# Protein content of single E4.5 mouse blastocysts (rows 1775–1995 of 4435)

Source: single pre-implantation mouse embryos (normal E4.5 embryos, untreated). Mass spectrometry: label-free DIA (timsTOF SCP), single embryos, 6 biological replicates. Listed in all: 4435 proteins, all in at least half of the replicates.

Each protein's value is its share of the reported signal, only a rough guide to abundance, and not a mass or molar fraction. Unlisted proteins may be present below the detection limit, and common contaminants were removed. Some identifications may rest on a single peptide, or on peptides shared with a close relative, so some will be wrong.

1775. Transcriptional repressor p66-beta (Gatad2b): 81 ppm
1776. NADH dehydrogenase [ubiquinone] flavoprotein 2, mitochondrial (Ndufv2): 81 ppm
1777. Bifunctional polynucleotide phosphatase/kinase (Pnkp): 81 ppm
1778. Armadillo repeat-containing protein 10 (Armc10): 81 ppm
1779. AH receptor-interacting protein (Aip): 81 ppm
1780. Protein phosphatase 1B (Ppm1b): 81 ppm
1781. Tubulin-specific chaperone C (Tbcc): 81 ppm
1782. B-cell receptor-associated protein 31 (Bcap31): 81 ppm
1783. Mitochondrial import inner membrane translocase subunit TIM14 (Dnajc19): 81 ppm
1784. SUN domain-containing protein 2 (Sun2): 81 ppm
1785. Actin-related protein 2/3 complex subunit 5-like protein (Arpc5l): 80 ppm
1786. Probable ATP-dependent RNA helicase DDX47 (Ddx47): 80 ppm
1787. WD repeat-containing protein 91 (Wdr91): 80 ppm
1788. Syntaxin-binding protein 2 (Stxbp2): 80 ppm
1789. Pyruvate dehydrogenase protein X component, mitochondrial (Pdhx): 80 ppm
1790. RNA binding protein fox-1 homolog 2 (Rbfox2/Rbfox1): 80 ppm
1791. Methionine--tRNA ligase, cytoplasmic (Mars1): 80 ppm
1792. Exosome complex component RRP43 (Exosc8): 80 ppm
1793. Guanylate kinase (Guk1): 80 ppm
1794. Annexin A5 (Anxa5): 80 ppm
1795. Methionine synthase (Mtr): 80 ppm
1796. Coiled-coil domain-containing protein 124 (Ccdc124): 80 ppm
1797. Porphobilinogen deaminase (Hmbs): 80 ppm
1798. Upstream-binding protein 1 (Ubp1): 79 ppm
1799. Xylulose kinase (Xylb): 79 ppm
1800. CUGBP Elav-like family member 1 (Celf1): 79 ppm
1801. BAG family molecular chaperone regulator 5 (Bag5): 79 ppm
1802. Replication factor C subunit 1 (Rfc1): 79 ppm
1803. Tubulin gamma-2 chain (Tubg2): 79 ppm
1804. Acetyl-coenzyme A synthetase 2-like, mitochondrial (Acss1): 79 ppm
1805. Inner nuclear membrane protein Man1 (Lemd3): 79 ppm
1806. Serine/threonine-protein kinase WNK1 (Wnk1): 79 ppm
1807. Pterin-4-alpha-carbinolamine dehydratase (Pcbd1): 79 ppm
1808. Cysteine desulfurase (Nfs1): 79 ppm
1809. Protein AF-9 (Mllt3): 79 ppm
1810. Transcription factor A, mitochondrial (Tfam): 78 ppm
1811. COMM domain-containing protein 10 (Commd10): 78 ppm
1812. Ketimine reductase mu-crystallin (Crym): 78 ppm
1813. Rho guanine nucleotide exchange factor 7 (Arhgef7): 78 ppm
1814. Pseudouridylate synthase 7 homolog (Pus7): 78 ppm
1815. Ribosome maturation protein SBDS (Sbds): 78 ppm
1816. DBIRD complex subunit ZNF326 (Znf326): 78 ppm
1817. Methylmalonyl-CoA mutase, mitochondrial (Mmut): 78 ppm
1818. Protein disulfide-isomerase A5 (Pdia5): 78 ppm
1819. SWI/SNF-related matrix-associated actin-dependent regulator of chromatin subfamily B member 1 (Smarcb1): 78 ppm
1820. Golgin subfamily A member 2 (Golga2): 78 ppm
1821. ADP-ribosylation factor GTPase-activating protein 2 (Arfgap2): 78 ppm
1822. Acyl-protein thioesterase 2 (Lypla2): 78 ppm
1823. Regulation of nuclear pre-mRNA domain-containing protein 2 (Rprd2): 77 ppm
1824. Methyl-CpG-binding domain protein 3 (Mbd3): 77 ppm
1825. Trafficking protein particle complex subunit 12 (Trappc12): 77 ppm
1826. Adenosine kinase (Adk): 77 ppm
1827. Mediator of RNA polymerase II transcription subunit 25 (Med25): 77 ppm
1828. Large ribosomal subunit protein mL53 (Mrpl53): 77 ppm
1829. Ubiquitin-fold modifier-conjugating enzyme 1 (Ufc1): 77 ppm
1830. Dehydrogenase/reductase SDR family member 7B (Dhrs7b): 77 ppm
1831. FACT complex subunit SPT16 (Supt16h): 77 ppm
1832. S-phase kinase-associated protein 1 (Skp1): 77 ppm
1833. Probable leucine--tRNA ligase, mitochondrial (Lars2): 77 ppm
1834. Calcium load-activated calcium channel (Tmco1): 77 ppm
1835. Delta-aminolevulinic acid dehydratase (Alad): 77 ppm
1836. DNA repair protein XRCC1 (Xrcc1): 77 ppm
1837. UPF0688 protein C1orf174 homolog (Q80WR5): 76 ppm
1838. La-related protein 4B (Larp4b): 76 ppm
1839. DnaJ homolog subfamily C member 9 (Dnajc9): 76 ppm
1840. Vacuolar protein sorting-associated protein VTA1 homolog (Vta1): 76 ppm
1841. Protein NDRG3 (Ndrg3): 76 ppm
1842. Spindlin-1 (Spin1): 76 ppm
1843. Epithelial splicing regulatory protein 1 (Esrp1): 76 ppm
1844. Ankyrin repeat and SAM domain-containing protein 1A (Anks1a): 76 ppm
1845. Rab GDP dissociation inhibitor alpha (Gdi1): 76 ppm
1846. WD repeat-containing protein 43 (Wdr43): 76 ppm
1847. Coactosin-like protein (Cotl1): 76 ppm
1848. Dual specificity mitogen-activated protein kinase kinase 2 (Map2k2): 76 ppm
1849. DNA-directed RNA polymerases I, II, and III subunit RPABC3 (Polr2h): 76 ppm
1850. Fatty acid synthase (Fasn): 76 ppm
1851. LIM domain only 7 (Lmo7): 75 ppm
1852. Cathepsin Z (Ctsz): 75 ppm
1853. Choline transporter-like protein 4 (Slc44a4): 75 ppm
1854. Protein FAM107B (Fam107b): 75 ppm
1855. DNA repair protein RAD50 (Rad50): 75 ppm
1856. Developmentally-regulated GTP-binding protein 1 (Drg1): 75 ppm
1857. NFU1 iron-sulfur cluster scaffold homolog, mitochondrial (Nfu1): 75 ppm
1858. Vesicle-trafficking protein SEC22b (Sec22b): 75 ppm
1859. RNA-binding protein FXR1 (Fxr1): 75 ppm
1860. Glycerophosphocholine phosphodiesterase GPCPD1 (Gpcpd1): 75 ppm
1861. KN motif and ankyrin repeat domain-containing protein 3 (Kank3): 75 ppm
1862. Structural maintenance of chromosomes protein 4 (Smc4): 75 ppm
1863. Large ribosomal subunit protein uL1m (Mrpl1): 75 ppm
1864. Elongator complex protein 2 (Elp2): 75 ppm
1865. Vacuolar protein sorting-associated protein 4A (Vps4a): 75 ppm
1866. Programmed cell death protein 2 (Pdcd2): 75 ppm
1867. Ornithine aminotransferase, mitochondrial (Oat): 75 ppm
1868. Peptidyl-prolyl cis-trans isomerase FKBP11 (Fkbp11): 75 ppm
1869. CDK5 regulatory subunit-associated protein 3 (Cdk5rap3): 74 ppm
1870. Proteasome adapter and scaffold protein ECM29 (Ecpas): 74 ppm
1871. MICOS complex subunit Mic27 (Apool): 74 ppm
1872. Lysophospholipase D GDPD1 (Gdpd1): 74 ppm
1873. Desmocollin-2 (Dsc2): 74 ppm
1874. Cleavage and polyadenylation specificity factor subunit 2 (Cpsf2): 74 ppm
1875. Small ribosomal subunit protein eS27-like (Rps27l): 74 ppm
1876. SAFB-like transcription modulator (Sltm): 74 ppm
1877. Active regulator of SIRT1 (Rps19bp1): 74 ppm
1878. RNA-binding protein 15 (Rbm15): 74 ppm
1879. Kinesin-like protein KIFC1 (Kifc1): 74 ppm
1880. MOB kinase activator 1B (Mob1b/Mob1a): 74 ppm
1881. 2-oxoisovalerate dehydrogenase subunit alpha, mitochondrial (Bckdha): 74 ppm
1882. Protein MAK16 homolog (Mak16): 74 ppm
1883. Protein HGH1 homolog (Hgh1): 74 ppm
1884. Double zinc ribbon and ankyrin repeat-containing protein 1 (Dzank1): 74 ppm
1885. Bridging integrator 2 (Bin2): 74 ppm
1886. DNA-binding protein SATB2 (Satb2): 74 ppm
1887. Cyclin-dependent kinase 2 (Cdk2): 74 ppm
1888. Tripeptidyl-peptidase 1 (Tpp1): 74 ppm
1889. Pyruvate carboxylase, mitochondrial (Pc): 74 ppm
1890. Coatomer subunit beta' (Copb2): 74 ppm
1891. Protein diaphanous homolog 1 (Diaph1): 74 ppm
1892. Tumor-associated calcium signal transducer 2 (Tacstd2): 74 ppm
1893. Chromobox protein homolog 1 (Cbx1): 74 ppm
1894. Golgi resident protein GCP60 (Acbd3): 73 ppm
1895. Mitochondrial import receptor subunit TOM6 homolog (Tomm6): 73 ppm
1896. Inorganic pyrophosphatase 2, mitochondrial (Ppa2): 73 ppm
1897. Protein arginine N-methyltransferase 5 (Prmt5): 73 ppm
1898. ATP-dependent 6-phosphofructokinase, liver type (Pfkl): 73 ppm
1899. Mitogen-activated protein kinase 14 (Mapk14): 73 ppm
1900. RNA-binding protein with serine-rich domain 1 (Rnps1): 73 ppm
1901. Receptor-type tyrosine-protein phosphatase kappa (Ptprk): 73 ppm
1902. Protein MEMO1 (Memo1): 73 ppm
1903. Dehydrogenase/reductase SDR family member 7 (Dhrs7): 73 ppm
1904. NAD(P)H oxidoreductase RTN4IP1, mitochondrial (Rtn4ip1): 73 ppm
1905. Propionyl-CoA carboxylase alpha chain, mitochondrial (Pcca): 73 ppm
1906. Nuclear pore complex protein Nup155 (Nup155): 73 ppm
1907. BMS1 homolog, ribosome assembly protein (Yeast) (Bms1): 73 ppm
1908. Integrin alpha-5 (Itga5): 73 ppm
1909. RNA polymerase-associated protein LEO1 (Leo1): 73 ppm
1910. Cholesin (Chlsn): 73 ppm
1911. SLAIN motif-containing protein 2 (Slain2): 73 ppm
1912. High mobility group nucleosome-binding domain-containing protein 5 (Hmgn5): 72 ppm
1913. Serglycin (Srgn): 72 ppm
1914. Proteasome inhibitor PI31 subunit (Psmf1): 72 ppm
1915. Pre-mRNA-splicing factor SYF2 (Syf2): 72 ppm
1916. Organic cation/carnitine transporter 2 (Slc22a5): 72 ppm
1917. DNA replication complex GINS protein PSF3 (Gins3): 72 ppm
1918. Thymidylate synthase (Tyms): 72 ppm
1919. NADH:ubiquinone oxidoreductase core subunit V3 (Ndufv3): 72 ppm
1920. Beta-enolase (Eno3): 72 ppm
1921. General transcription factor IIF subunit 1 (Gtf2f1): 72 ppm
1922. Small ribosomal subunit protein mS27 (Mrps27): 72 ppm
1923. Protein Jumonji (Jarid2): 72 ppm
1924. AP-1 complex subunit mu-2 (Ap1m2): 72 ppm
1925. 18S rRNA (guanine-N(7))-methyltransferase (Bud23): 72 ppm
1926. Tumor susceptibility gene 101 protein (Tsg101): 72 ppm
1927. dCTP pyrophosphatase 1 (Dctpp1): 71 ppm
1928. Ubiquitin domain-containing protein UBFD1 (Ubfd1): 71 ppm
1929. Catechol O-methyltransferase (Comt): 71 ppm
1930. SR-related and CTD-associated factor 8 (Scaf8): 71 ppm
1931. Striatin (Strn): 71 ppm
1932. Ribosomal protein S6 kinase beta-2 (Rps6kb2): 71 ppm
1933. Metastasis-associated protein MTA3 (Mta3): 71 ppm
1934. Bifunctional coenzyme A synthase (Coasy): 71 ppm
1935. NADH dehydrogenase [ubiquinone] 1 alpha subcomplex subunit 12 (Ndufa12): 71 ppm
1936. Activity-dependent neuroprotector homeobox protein (Adnp): 71 ppm
1937. HCLS1-associated protein X-1 (Hax1): 71 ppm
1938. G2/mitotic-specific cyclin-B1 (Ccnb1): 71 ppm
1939. ADP/ATP translocase 1 (Slc25a4): 71 ppm
1940. mRNA-decapping enzyme 1A (Dcp1a): 71 ppm
1941. Protein AATF (Aatf): 71 ppm
1942. Microtubule-actin cross-linking factor 1, isoforms 1/2/3/4 (Macf1): 71 ppm
1943. Methionine aminopeptidase 2 (Metap2): 71 ppm
1944. Fermitin family homolog 2 (Fermt2): 70 ppm
1945. Caspase-7 (Casp7): 70 ppm
1946. Ras-related protein Rab-8B (Rab8b): 70 ppm
1947. Queuosine 5'-phosphate N-glycosylase/hydrolase (QNG1): 70 ppm
1948. Set1/Ash2 histone methyltransferase complex subunit ASH2 (Ash2l): 70 ppm
1949. Transcription factor AP-2-alpha (Tfap2a): 70 ppm
1950. WD repeat-containing protein 74 (Wdr74): 70 ppm
1951. Ribonuclease H2 subunit A (Rnaseh2a): 70 ppm
1952. m-AAA protease-interacting protein 1, mitochondrial (Maip1): 70 ppm
1953. Proteasome subunit beta type-8 (Psmb8): 69 ppm
1954. Unconventional myosin-IXb (Myo9b): 69 ppm
1955. RNA-binding protein 7 (Rbm7): 69 ppm
1956. Selenocysteine lyase (Scly): 69 ppm
1957. Zinc finger protein 638 (Znf638): 69 ppm
1958. Integrin alpha-6 (Itga6): 69 ppm
1959. Myosin phosphatase Rho-interacting protein (Mprip): 69 ppm
1960. Transmembrane protein 11, mitochondrial (Tmem11): 69 ppm
1961. Nuclear protein localization protein 4 homolog (Nploc4): 69 ppm
1962. DCN1-like protein 5 (Dcun1d5): 69 ppm
1963. Signal peptidase complex catalytic subunit SEC11A (Sec11a): 69 ppm
1964. Ubiquitin-like modifier-activating enzyme 5 (Uba5): 69 ppm
1965. Ribonuclease H2 subunit B (Rnaseh2b): 69 ppm
1966. SWI/SNF-related matrix-associated actin-dependent regulator of chromatin subfamily A member 4 (Smarca4): 69 ppm
1967. Perilipin-3 (Plin3): 69 ppm
1968. Selenide, water dikinase 1 (Sephs1): 69 ppm
1969. Coiled-coil domain-containing protein 86 (Ccdc86): 69 ppm
1970. NADH dehydrogenase [ubiquinone] 1 alpha subcomplex assembly factor 2 (Ndufaf2): 69 ppm
1971. Striatin-3 (Strn3): 69 ppm
1972. U6 snRNA-associated Sm-like protein LSm3 (Lsm3): 69 ppm
1973. Ragulator complex protein LAMTOR2 (Lamtor2): 69 ppm
1974. Negative elongation factor A (Nelfa): 68 ppm
1975. Taperin (Tprn): 68 ppm
1976. Zinc finger CCCH domain-containing protein 15 (Zc3h15): 68 ppm
1977. Large ribosomal subunit protein uL24m (Mrpl24): 68 ppm
1978. Electron transfer flavoprotein-ubiquinone oxidoreductase, mitochondrial (Etfdh): 68 ppm
1979. ATP-binding cassette sub-family F member 3 (Abcf3): 68 ppm
1980. Dystroglycan 1 (Dag1): 68 ppm
1981. Filamin-C (Flnc): 68 ppm
1982. Glutaredoxin-1 (Glrx): 68 ppm
1983. DNA polymerase epsilon catalytic subunit A (Pole): 68 ppm
1984. Mitochondrial import inner membrane translocase subunit Tim8 B (Timm8b): 68 ppm
1985. B-cell linker protein (Blnk): 68 ppm
1986. COP9 signalosome complex subunit 3 (Cops3): 68 ppm
1987. Glutaryl-CoA dehydrogenase, mitochondrial (Gcdh): 68 ppm
1988. Protein arginine methyltransferase NDUFAF7, mitochondrial (Ndufaf7): 68 ppm
1989. DNA ligase 3 (Lig3): 68 ppm
1990. Peptidyl-prolyl cis-trans isomerase H (Ppih): 68 ppm
1991. Cysteine-rich protein 2 (Crip2): 68 ppm
1992. NADH dehydrogenase [ubiquinone] iron-sulfur protein 4, mitochondrial (Ndufs4): 68 ppm
1993. Mapk-regulated corepressor-interacting protein 1 (Mcrip1): 68 ppm
1994. Forkhead box protein K1 (Foxk1): 67 ppm
1995. DnaJ homolog subfamily C member 3 (Dnajc3): 67 ppm